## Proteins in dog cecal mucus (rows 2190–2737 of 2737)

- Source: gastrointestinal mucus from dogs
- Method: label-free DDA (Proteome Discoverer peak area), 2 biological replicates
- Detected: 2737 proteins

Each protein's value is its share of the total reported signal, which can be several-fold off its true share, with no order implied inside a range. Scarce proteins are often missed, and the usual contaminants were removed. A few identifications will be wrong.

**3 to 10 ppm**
symbol,protein
A0A5F4BXU9,Uncharacterized protein
A0A5F4C960,Uncharacterized protein
A0A5F4CBH3,RRM domain-containing protein
A0A5F4CMW1,V-SNARE coiled-coil homology domain-containing protein
A3GALT2,"Alpha 1,3-galactosyltransferase 2"
AAAS,Aladin WD repeat nucleoporin
AARS2,"Alanyl-tRNA synthetase 2, mitochondrial"
ABCE1,ATP binding cassette subfamily E member 1
ACAD11,Acyl-CoA dehydrogenase family member 11
ACBD3,Acyl-CoA binding domain containing 3
ACSS3,Acyl-CoA synthetase short chain family member 3
ACTR10,Actin related protein 10
AFDN,"Afadin, adherens junction formation factor"
AGO1,Argonaute RISC component 1
AGO2,Protein argonaute-2
ALYREF,Aly/REF export factor
AMBP,Alpha-1-microglobulin/bikunin precursor
AMPD2,Adenosine monophosphate deaminase 2
ANK1,Ankyrin 1
AOC3,Amine oxidase
AP3M1,AP-3 complex subunit mu-1
APOE,Apolipoprotein E
APPL2,"Adaptor protein, phosphotyrosine interacting with PH domain and leucine zipper 2"
ARAF,"A-Raf proto-oncogene, serine/threonine kinase"
ARHGEF10L,Rho guanine nucleotide exchange factor 10 like
ARHGEF6,Rac/Cdc42 guanine nucleotide exchange factor 6
ARHGEF7,Rho guanine nucleotide exchange factor 7
ASMTL,Acetylserotonin O-methyltransferase like
ASNS,Asparagine synthetase [glutamine-hydrolyzing]
ATG7,Autophagy related 7
ATL3,Atlastin GTPase 3
ATP13A1,Cation-transporting ATPase
ATP5IF1,ATP synthase inhibitory factor subunit 1
ATP9A,Phospholipid-transporting ATPase
ATPAF2,ATP synthase mitochondrial F1 complex assembly factor 2
B4GALT5,"Beta-1,4-galactosyltransferase 5"
C1QC,Complement C1q C chain
CAD,"Carbamoyl-phosphate synthetase 2, aspartate transcarbamylase, and dihydroorotase"
CAPN13,Calpain 13
CARM1,Coactivator associated arginine methyltransferase 1
CCDC134,Coiled-coil domain containing 134
CCDC186,Coiled-coil domain containing 186
CCDC58,Coiled-coil domain containing 58
CCDC90B,Coiled-coil domain containing 90B
CCP110,Centriolar coiled-coil protein 110
CDCP1,CUB domain containing protein 1
CHD4,Chromodomain helicase DNA binding protein 4
CHST4,Sulfotransferase
CLCC1,Chloride channel CLIC like 1
CLMN,Calmin
CNKSR1,Connector enhancer of kinase suppressor of Ras 1
CNNM4,Cyclin and CBS domain divalent metal cation transport mediator 4
CNOT1,CCR4-NOT transcription complex subunit 1
COL15A1,Collagen type XV alpha 1 chain
COL6A1,Collagen type VI alpha 1 chain
COPS2,COP9 signalosome subunit 2
COPS3,COP9 signalosome subunit 3
COPS4,COP9 signalosome subunit 4
COQ9,Ubiquinone biosynthesis protein
CSK,Tyrosine-protein kinase
CSTF3,Cleavage stimulation factor subunit 3
CUL4A,Cullin 4A
CUL4B,Cullin 4B
CYP2W1,Cytochrome P450 family 2 subfamily W member 1
DCAF7,DDB1 and CUL4 associated factor 7
DCAF8,DDB1 and CUL4 associated factor 8
DCUN1D1,DCN1-like protein
DEK,DEK proto-oncogene
DES,Desmin
DGKA,Diacylglycerol kinase
DHRS13,Flotillin
DIDO1,Death inducer-obliterator 1
DLGAP4,DLG associated protein 4
DNAJB12,DnaJ heat shock protein family (Hsp40) member B12
DNAJC7,DnaJ heat shock protein family (Hsp40) member C7
DNASE1,Deoxyribonuclease
DYNC1I2,Dynein cytoplasmic 1 intermediate chain 2
DYNC1LI1,Dynein cytoplasmic 1 light intermediate chain 1
E2R5E9,5-hydroxyisourate hydrolase
EEF1E1,GST C-terminal domain-containing protein
EIF3F,Eukaryotic translation initiation factor 3 subunit F
EIF4E2,Uncharacterized protein
ELL,Peptidylprolyl isomerase
ELMO3,Engulfment and cell motility 3
EMC10,ER membrane protein complex subunit 10
EML6,EMAP like 6
ENPP4,Ectonucleotide pyrophosphatase/phosphodiesterase 4
ERBB2,Receptor protein-tyrosine kinase
FAM91A1,Family with sequence similarity 91 member A1
FAM98A,Family with sequence similarity 98 member A
FARP1,"FERM, ARH/RhoGEF and pleckstrin domain protein 1"
FCHO2,FCH domain only 2
FCSK,Fucose kinase
FGFBP1,Fibroblast growth factor binding protein 1
FNTB,Protein farnesyltransferase subunit beta
FUOM,Uncharacterized protein
GALNS,N-acetylgalactosamine-6-sulfatase
GCA,Grancalcin
GCC2,GRIP and coiled-coil domain containing 2
GCNT3,"Glucosaminyl (N-acetyl) transferase 3, mucin type"
GFAP,Glial fibrillary acidic protein
GGA1,"Golgi associated, gamma adaptin ear containing, ARF binding protein 1"
GGA3,"Golgi associated, gamma adaptin ear containing, ARF binding protein 3"
GLYR1,Glyoxylate reductase 1 homolog
GMPS,Uncharacterized protein
GOPC,Golgi associated PDZ and coiled-coil motif containing
GPAA1,Glycosylphosphatidylinositol anchor attachment 1
GPX3,Glutathione peroxidase
GRIPAP1,GRIP1 associated protein 1
HCFC1,Host cell factor C1
HDDC3,HD domain containing 3
HDHD2,Haloacid dehalogenase like hydrolase domain containing 2
HECTD3,HECT domain E3 ubiquitin protein ligase 3
HIP1R,Huntingtin interacting protein 1 related
HNF4A,Hepatocyte nuclear factor 4 alpha
HNRNPDL,Heterogeneous nuclear ribonucleoprotein D like
HSD17B2,Hydroxysteroid 17-beta dehydrogenase 2
HSD17B6,Hydroxysteroid 17-beta dehydrogenase 6
HSD3B7,"Hydroxy-delta-5-steroid dehydrogenase, 3 beta- and steroid delta-isomerase 7"
HSPH1,Heat shock protein family H (Hsp110) member 1
IARS1,Isoleucyl-tRNA synthetase
IER3IP1,Uncharacterized protein
IGF2BP2,Insulin like growth factor 2 mRNA binding protein 2
IGF2BP3,Insulin like growth factor 2 mRNA binding protein 3
IKBKG,Inhibitor of nuclear factor kappa B kinase regulatory subunit gamma
IL18,Interleukin-18
INSR,Tyrosine-protein kinase receptor
IRF6,Interferon regulatory factor 6
ISOC2,Isochorismatase domain containing 2
ITGB2,Integrin beta
ITGB5,Integrin beta
J9NUE0,DnaJ_C domain-containing protein
KCNH7,Potassium voltage-gated channel subfamily H member 7
KCTD14,Potassium channel tetramerization domain containing 14
KIAA2013,
KIF5C,Kinesin family member 5C
KIFBP,KIF1 binding protein
LANCL1,LanC like 1
LGALS8,Galectin
LIN7C,"Lin-7 homolog C, crumbs cell polarity complex component"
LOC475497,Uncharacterized protein
LOC610994,PKS_ER domain-containing protein
LRP1,LDL receptor related protein 1
LZTFL1,Leucine zipper transcription factor like 1
MACROD1,Mono-ADP ribosylhydrolase 1
MAP1S,Microtubule associated protein 1S
MAP2K2,Dual-specificity mitogen-activated protein kinase kinase 2
MB21D2,Mab-21 domain containing 2
MCEE,Methylmalonyl-CoA epimerase
MCM3,DNA helicase
MOGAT2,Acyltransferase
MPP5,MAGUK p55 subfamily member 5
MRPL1,Mitochondrial ribosomal protein L1
MRPL19,Mitochondrial ribosomal protein L19
MRPL54,Mitochondrial ribosomal protein L54
MRPL9,RIBOSOMAL_L9 domain-containing protein
MRPS30,Mitochondrial ribosomal protein S30
MRPS31,Mitochondrial ribosomal protein S31
MTA2,Metastasis associated 1 family member 2
MTARC2,Mitochondrial amidoxime reducing component 2
MTDH,Metadherin
MTPAP,Mitochondrial poly(A) polymerase
MYCBP,Uncharacterized protein
MYH16,Masticatory myosin heavy chain 2M
MYOF,Myoferlin
NAA15,"N(alpha)-acetyltransferase 15, NatA auxiliary subunit"
NCBP1,Nuclear cap binding protein subunit 1
NECTIN2,Nectin cell adhesion molecule 2
NEU1,Neuraminidase 1
NFS1,Aminotran_5 domain-containing protein
NGLY1,N-glycanase 1
NSDHL,NAD(P) dependent steroid dehydrogenase-like
NUDCD1,NudC domain containing 1
NUDT12,Nudix hydrolase 12
NUP54,Nucleoporin 54
OSBPL10,Oxysterol-binding protein
OSBPL11,Oxysterol-binding protein
PARP1,
PARP4,
PATJ,InaD-like protein
PDE2A,Phosphodiesterase
PDE9A,Phosphodiesterase
PDIA5,Protein disulfide isomerase family A member 5
PDPR,Pyruvate dehydrogenase phosphatase regulatory subunit
PDZD11,PDZ domain containing 11
PFDN5,Uncharacterized protein
PIGN,Phosphatidylinositol glycan anchor biosynthesis class N
PIGO,Phosphatidylinositol glycan anchor biosynthesis class O
PIGT,Phosphatidylinositol glycan anchor biosynthesis class T
PLEKHA1,Pleckstrin homology domain containing A1
PLPBP,Pyridoxal phosphate homeostasis protein
PNPLA6,Patatin like phospholipase domain containing 6
POF1B,POF1B actin binding protein
POLR2A,DNA-directed RNA polymerase subunit
PPM1A,"Protein phosphatase, Mg2+/Mn2+ dependent 1A"
PPP2R5A,Serine/threonine-protein phosphatase 2A 56 kDa regulatory subunit
PRKCA,Protein kinase C
PSMC1,"Proteasome 26S subunit, ATPase 1"
PSME3,Proteasome activator subunit 3
PSPC1,Paraspeckle component 1
PTBP3,Polypyrimidine tract binding protein 3
PTPN1,Tyrosine-protein phosphatase non-receptor type
PTPRF,Protein tyrosine phosphatase receptor type F
RAP1GDS1,Rap1 GTPase-GDP dissociation stimulator 1
RAP2C,"RAP2C, member of RAS oncogene family"
RASSF6,Ras association domain family member 6
RDH13,Retinol dehydrogenase 13
RNPS1,RNA binding protein with serine rich domain 1
ROCK1,Rho associated coiled-coil containing protein kinase 1
RPL28,Ribosomal protein L28
RTN4IP1,Reticulon 4 interacting protein 1
S100A16,Protein S100
SCGN,"Secretagogin, EF-hand calcium binding protein"
SDCBP,Uncharacterized protein
SDF2,Stromal cell derived factor 2
SDHD,Succinate dehydrogenase [ubiquinone] cytochrome b small subunit
SEC24A,"SEC24 homolog A, COPII coat complex component"
SERPINA4,Serpin family A member 4
SF3B4,Splicing factor 3b subunit 4
SLC12A2,Solute carrier family 12 member 2
SLC33A1,Solute carrier family 33 member 1
SLC35C1,Solute carrier family 35 member C1
SLC39A7,Zinc transporter SLC39A7
SMARCE1,"SWI/SNF related, matrix associated, actin dependent regulator of chromatin, subfamily e, member 1"
SMC1A,Structural maintenance of chromosomes protein
SNX17,Sorting nexin 17
SPG7,"SPG7 matrix AAA peptidase subunit, paraplegin"
SPO11,SPO11 initiator of meiotic double stranded breaks
SPPL2A,Signal peptide peptidase like 2A
SRC,Tyrosine-protein kinase
SRSF4,Serine and arginine rich splicing factor 4
SSH3,Slingshot protein phosphatase 3
STAT6,Signal transducer and activator of transcription
STX3,Syntaxin 3
SUPT16H,"SPT16 homolog, facilitates chromatin remodeling subunit"
SUPT5H,Transcription elongation factor SPT5
SWAP70,Switching B cell complex subunit SWAP70
SYNE2,Spectrin repeat containing nuclear envelope protein 2
SYNJ2BP,PDZ domain-containing protein
TAOK3,TAO kinase 3
TBC1D17,TBC1 domain family member 17
TCAP,Titin cap protein
TEP1,Telomerase associated protein 1
TIMM29,Translocase of inner mitochondrial membrane 29
TLN2,Talin 2
TMCO1,Calcium load-activated calcium channel
TMEM160,Transmembrane protein 160
TMEM181,Transmembrane protein 181
TMEM205,Transmembrane protein 205
TMEM87A,Transmembrane protein 87A
TMTC3,Transmembrane O-mannosyltransferase targeting cadherins 3
TNS1,Tensin 1
TOR1AIP2,Torsin 1A interacting protein 2
TRAPPC2,Trafficking protein particle complex subunit 2
TRAPPC4,Trafficking protein particle complex subunit
TRIM25,Tripartite motif containing 25
UBA7,Ubiquitin like modifier activating enzyme 7
UBXN4,UBX domain protein 4
UCHL3,Ubiquitin carboxyl-terminal hydrolase
VAMP3,Vesicle associated membrane protein 3
VAMP8,Vesicle associated membrane protein 8
VBP1,Prefoldin subunit 3
VNN1,Pantetheinase
VPS13A,Vacuolar protein sorting 13 homolog A
VPS33B,VPS33B late endosome and lysosome associated
VPS51,VPS51 subunit of GARP complex
VRK3,VRK serine/threonine kinase 3
VWA8,von Willebrand factor A domain containing 8
WDR90,Mitochondrial Rho GTPase
YARS2,Tyrosine--tRNA ligase
ZDBF2,Zinc finger DBF-type containing 2
ZZEF1,Zinc finger ZZ-type and EF-hand domain containing 1

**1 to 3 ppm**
symbol,name
A0A5F4C393,Uncharacterized protein
A0A5F4CCM1,Peptidylprolyl isomerase
A0A5F4CIT6,Uncharacterized protein
A1CF,APOBEC1 complementation factor
AASDHPPT,Aminoadipate-semialdehyde dehydrogenase-phosphopantetheinyl transferase
ABCB6,ATP binding cassette subfamily B member 6
ABR,ABR activator of RhoGEF and GTPase
ACBD5,Acyl-CoA-binding domain-containing protein 5
ACOT7,Acyl-CoA thioesterase 7
ACOT8,Acyl-CoA thioesterase 8
ACTL6A,Actin like 6A
AKAP13,A-kinase anchoring protein 13
ALG2,"ALG2 alpha-1,3/1,6-mannosyltransferase"
ANKH,ANKH inorganic pyrophosphate transport regulator
AP3S1,Adaptor related protein complex 3 subunit sigma 1
ARFGEF2,ADP ribosylation factor guanine nucleotide exchange factor 2
ARHGAP17,Rho GTPase activating protein 17
ARHGEF2,Rho guanine nucleotide exchange factor 2
ATP6V0A2,V-type proton ATPase subunit a
ATP6V0D1,V-type proton ATPase subunit
ATP6V1H,V-type proton ATPase subunit H
B3GALT2,Hexosyltransferase
BABAM1,BRISC and BRCA1 A complex member 1
BAP1,BRCA1 associated protein 1
BCAP31,B cell receptor associated protein 31
BCAR3,"BCAR3 adaptor protein, NSP family member"
BRCC3,BRCA1/BRCA2-containing complex subunit 3
BROX,BRO1 domain and CAAX motif containing
C12H6orf136,Chromosome 12 C6orf136 homolog
C15H1orf50,Chromosome 15 C1orf50 homolog
C2CD5,C2 calcium dependent domain containing 5
C4BPA,Complement component 4 binding protein alpha
C5orf34,Chromosome 5 open reading frame 34
CANF2,Lipocln_cytosolic_FA-bd_dom domain-containing protein
CARD19,Caspase recruitment domain family member 19
CARD6,Caspase recruitment domain family member 6
CCAR1,Cell division cycle and apoptosis regulator 1
CCDC88C,Coiled-coil domain containing 88C
CDC23,Cell division cycle 23
CDC5L,Cell division cycle 5 like
CEP192,Centrosomal protein 192
CES2,Carboxylic ester hydrolase
CHERP,Calcium homeostasis endoplasmic reticulum protein
CHMP2B,Charged multivesicular body protein 2B
CKAP5,Cytoskeleton associated protein 5
CMBL,Carboxymethylenebutenolidase homolog
CNOT9,CCR4-NOT transcription complex subunit 9
COASY,Coenzyme A synthase
COG2,Component of oligomeric golgi complex 2
COG6,Conserved oligomeric Golgi complex subunit 6
COL1A1,Collagen alpha-1(I) chain
COMMD9,COMM domain containing 9
CPSF1,Cleavage and polyadenylation specific factor 1
CPSF6,Cleavage and polyadenylation specific factor 6
CPSF7,Cleavage and polyadenylation specific factor 7
CRYBG2,Crystallin beta-gamma domain containing 2
CRYM,Crystallin mu
CTDSP1,CTD small phosphatase 1
DARS2,"Aspartyl-tRNA synthetase 2, mitochondrial"
DDX23,DEAD-box helicase 23
DHODH,"Dihydroorotate dehydrogenase (quinone), mitochondrial"
DNAH8,Dynein axonemal heavy chain 8
DNAJC16,DnaJ heat shock protein family (Hsp40) member C16
DPP9,Dipeptidyl peptidase 9
DYNC1LI2,Dynein light intermediate chain
ECHDC1,Ethylmalonyl-CoA decarboxylase 1
ECHDC3,Enoyl-CoA hydratase domain containing 3
EDEM3,"alpha-1,2-Mannosidase"
EFNB1,Ephrin B1
EIF5B,Eukaryotic translation initiation factor 5B
EMC3,ER membrane protein complex subunit 3
EMC7,ER membrane protein complex subunit 7
EPS15,Epidermal growth factor receptor pathway substrate 15
EXOSC7,Exosome component 7
F1PM00,Uncharacterized protein
FAF1,Fas associated factor 1
FAR2,Fatty acyl-CoA reductase
FDXR,"NADPH:adrenodoxin oxidoreductase, mitochondrial"
FKBP3,Peptidylprolyl isomerase
FMO4,Dimethylaniline monooxygenase
FNDC3A,Fibronectin type III domain containing 3A
FRRS1,Ferric chelate reductase 1
FRYL,FRY like transcription coactivator
GAK,Cyclin G associated kinase
GBE1,"1,4-alpha-glucan branching enzyme 1"
GCHFR,GTP cyclohydrolase I feedback regulator
GCN1,GCN1 activator of EIF2AK4
GLS,Glutaminase
GLYCTK,Glycerate kinase
GOLGA3,Golgin A3
GP2,Pancreatic secretory granule membrane major glycoprotein GP2
GTF2B,General transcription factor IIB
GUCA1B,Guanylate cyclase activator 1B
GYS1,Glycogen [starch] synthase
HDAC3,Histone deacetylase 3
HDHD3,Haloacid dehalogenase like hydrolase domain containing 3
HERC4,HECT and RLD domain containing E3 ubiquitin protein ligase 4
HEXA,Uncharacterized protein
HGD,"Homogentisate 1,2-dioxygenase"
HGS,Hepatocyte growth factor-regulated tyrosine kinase substrate
HMGCS1,3-hydroxy-3-methylglutaryl coenzyme A synthase
HNRNPLL,Heterogeneous nuclear ribonucleoprotein L like
HSBP1,Heat shock factor binding protein 1
INPP5K,Inositol polyphosphate-5-phosphatase K
ISG15,ISG15 ubiquitin like modifier
ITGB6,Integrin beta
JAK1,Tyrosine-protein kinase
KIAA0586,
LAMTOR1,"Late endosomal/lysosomal adaptor, MAPK and MTOR activator 1"
LIMS1,LIM and senescent cell antigen-like-containing domain protein
LMTK2,Lemur tyrosine kinase 2
LNPEP,Leucyl and cystinyl aminopeptidase
LOC100856005,DH domain-containing protein
LOC489647,Uncharacterized protein
LRRC47,Leucine rich repeat containing 47
LRRFIP1,LRR binding FLII interacting protein 1
MAN1A1,"alpha-1,2-Mannosidase"
MAP2K6,Mitogen-activated protein kinase kinase 6
MAST4,Microtubule associated serine/threonine kinase family member 4
MC5R,mRNA cap guanine-N7 methyltransferase
METTL7A,Methyltransferase like 7A
MFGE8,Milk fat globule-EGF factor 8 protein
MICOS13,MICOS complex subunit MIC13
MINDY3,MINDY lysine 48 deubiquitinase 3
MLST8,"MTOR associated protein, LST8 homolog"
MOSPD2,Motile sperm domain containing 2
MRPL13,Mitochondrial ribosomal protein L13
MRPL18,Mitochondrial ribosomal protein L18
MRPL3,Mitochondrial ribosomal protein L3
MRPL51,Mitochondrial ribosomal protein L51
MRPS18B,Mitochondrial ribosomal protein S18B
MRPS28,Mitochondrial ribosomal protein S28
MTIF2,Mitochondrial translational initiation factor 2
MUC4,"Mucin 4, cell surface associated"
MVD,Diphosphomevalonate decarboxylase
MYCBP2,MYC binding protein 2
NAA50,"N(alpha)-acetyltransferase 50, NatE catalytic subunit"
NAPG,NSF attachment protein gamma
NDUFA3,Uncharacterized protein
NEB,Nebulin
NHP2,Ribonucloprotein
NLRX1,NLR family member X1
NPEPL1,Aminopeptidase like 1
NT5C,"5', 3'-nucleotidase, cytosolic"
NTAN1,N-terminal asparagine amidase
NUP155,Nucleoporin 155
OSGEP,Probable tRNA N6-adenosine threonylcarbamoyltransferase
OXR1,Oxidation resistance 1
PAPOLA,Poly(A) polymerase
PARP12,Poly(ADP-ribose) polymerase family member 12
PC,Pyruvate carboxylase
PCYT1A,"Phosphate cytidylyltransferase 1, choline, alpha"
PDE6D,"Retinal rod rhodopsin-sensitive cGMP 3',5'-cyclic phosphodiesterase subunit delta"
PIGG,Phosphatidylinositol glycan anchor biosynthesis class G
PIGK,GPI-anchor transamidase
PITHD1,PITH domain containing 1
PLAA,Phospholipase A2 activating protein
PLBD1,Phospholipase B-like
PLD1,Phospholipase
PLXNB1,Plexin B1
PNPLA7,Patatin like phospholipase domain containing 7
POGLUT1,Protein O-glucosyltransferase 1
POLR2B,DNA-directed RNA polymerase subunit beta
POLR2E,RNA polymerase II subunit E
PPAT,Amidophosphoribosyltransferase
PPIP5K2,Inositol hexakisphosphate and diphosphoinositol-pentakisphosphate kinase
PPP1R11,Protein phosphatase 1 regulatory inhibitor subunit 11
PSMG3,Proteasome assembly chaperone 3
PTK2,Protein tyrosine kinase 2
PTK2B,Protein tyrosine kinase 2 beta
PTPRA,Protein tyrosine phosphatase receptor type A
PUM1,Pumilio RNA binding family member 1
PUM2,Pumilio RNA binding family member 2
PURA,Purine rich element binding protein A
RAB3GAP1,RAB3 GTPase activating protein catalytic subunit 1
RABGGTA,Rab geranylgeranyltransferase subunit alpha
RELA,"RELA proto-oncogene, NF-kB subunit"
RETREG3,Reticulophagy regulator family member 3
RGN,Regucalcin
RMDN3,Regulator of microtubule dynamics 3
RPE,Ribulose-phosphate 3-epimerase
RPL37A,Ribosomal protein L37a
RRAGC,Ras related GTP binding C
SARS2,AA_TRNA_LIGASE_II domain-containing protein
SCARB2,Scavenger receptor class B member 2
SCG2,Secretogranin II
SEC24B,"SEC24 homolog B, COPII coat complex component"
SEMA4B,Semaphorin 4B
SEMA4G,Semaphorin 4G
SERHL2,Serine hydrolase like 2
SERPINB11,Serpin family B member 11
SETD3,Protein-histidine N-methyltransferase
SFXN2,Sidoreflexin
SIRT5,"NAD-dependent protein deacylase sirtuin-5, mitochondrial"
SLC12A6,Solute carrier family 12 member 6
SLC12A7,Solute carrier family 12 member 7
SLC25A18,Solute carrier family 25 member 18
SLC4A1,Anion exchange protein
SLC51B,Solute carrier family 51 beta subunit
SMARCA2,"SWI/SNF related, matrix associated, actin dependent regulator of chromatin, subfamily a, member 2"
SMARCA4,"SWI/SNF related, matrix associated, actin dependent regulator of chromatin, subfamily a, member 4"
SMARCA5,"SWI/SNF related, matrix associated, actin dependent regulator of chromatin, subfamily a, member 5"
SNF8,Vacuolar-sorting protein SNF8
SNX4,Sorting nexin 4
SRRM2,Serine/arginine repetitive matrix 2
ST6GALNAC1,"ST6 N-acetylgalactosaminide alpha-2,6-sialyltransferase 1"
STK25,Protein kinase domain-containing protein
STXBP2,Syntaxin-binding protein 2
TBCD,Tubulin folding cofactor D
TBCE,Tubulin folding cofactor E
TCAF2,Peptidase M60 domain-containing protein
TCEA1,Transcription elongation factor A1
TDRD7,Tudor domain-containing protein 7
TFCP2,Transcription factor CP2
TLCD4-RWDD3,TLCD4-RWDD3 readthrough
TMC5,Transmembrane channel-like protein
TMCC3,Transmembrane and coiled-coil domain family 3
TMEM120A,Transmembrane protein 120A
TOM1,Target of myb1 membrane trafficking protein
TPR,"Translocated promoter region, nuclear basket protein"
TRAPPC1,Trafficking protein particle complex subunit
TRAPPC9,Trafficking protein particle complex 9
TRPC5,Transient receptor potential cation channel subfamily C member 5
TSG101,Tumor susceptibility 101
UBA2,SUMO-activating enzyme subunit 2
UBA6,Ubiquitin like modifier activating enzyme 6
UBP1,Upstream binding protein 1
UBR4,Ubiquitin protein ligase E3 component n-recognin 4
UCHL5,Ubiquitin carboxyl-terminal hydrolase
UFL1,UFM1 specific ligase 1
UROD,Uroporphyrinogen decarboxylase
USP4,Ubiquitin carboxyl-terminal hydrolase
VCPIP1,Valosin containing protein interacting protein 1
VPS11,Vacuolar protein sorting-associated protein 11 homolog
VTA1,Vesicle trafficking 1
YIPF3,Yip1 domain family member 3
ZC3HAV1,"Zinc finger CCCH-type containing, antiviral 1"
ZNF326,Zinc finger protein 326

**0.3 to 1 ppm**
gene,protein name
A0A5F4DGU4,Uncharacterized protein
AMDHD1,Amidohydrolase domain containing 1
ATPAF1,ATP synthase mitochondrial F1 complex assembly factor 1
BAIAP2L2,BAI1 associated protein 2 like 2
C7,Complement C7
CCDC25,Coiled-coil domain containing 25
CD58,Uncharacterized protein
CLN5,Ceroid-lipofuscinosis neuronal protein 5
COMMD1,COMM domain-containing protein 1
DDHD2,DDHD domain containing 2
DDX46,DEAD-box helicase 46
DHX36,DEAH-box helicase 36
DICER1,"Dicer 1, ribonuclease III"
ECSIT,ECSIT signalling integrator
EIF3H,Eukaryotic translation initiation factor 3 subunit H
EPB41L1,Erythrocyte membrane protein band 4.1 like 1
FYCO1,FYVE and coiled-coil domain containing 1
HTT,Huntingtin
METAP1,Methionine aminopeptidase
NBEAL1,Neurobeachin like 1
PLXNA1,MICOS complex subunit
PRKDC,DNA-dependent protein kinase catalytic subunit
PSPH,Phosphoserine phosphatase
PTPN11,Protein tyrosine phosphatase non-receptor type 11
RCOR3,REST corepressor 3
RICTOR,RPTOR independent companion of MTOR complex 2
SIGMAR1,Sigma non-opioid intracellular receptor 1
SMARCC1,"SWI/SNF related, matrix associated, actin dependent regulator of chromatin subfamily c member 1"
TBC1D15,TBC1 domain family member 15
TBC1D5,TBC1 domain family member 5
TIMM21,Translocase of inner mitochondrial membrane 21
TMF1,TATA element modulatory factor 1
TPD52L2,TPD52 like 2
UGGT2,UDP-glucose glycoprotein glucosyltransferase 2
USP24,Ubiquitin specific peptidase 24
USP9X,UCH domain-containing protein
WDR11,WD repeat domain 11
WDR26,WD repeat domain 26